Title: Nitrate reductase [NADH] 1 (NIA1), Oryza sativa [P16081]

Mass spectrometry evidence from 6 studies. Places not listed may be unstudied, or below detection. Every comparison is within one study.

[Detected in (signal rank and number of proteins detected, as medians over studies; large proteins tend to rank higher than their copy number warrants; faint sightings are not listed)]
leaf: #990 of 6200 (5 studies, 650 to 4400)
leaf (Oryza sativa with Magnaporthe oryzae): #1400 of 2300 (1 study)
seedling: #2500 of 4200 (1 study)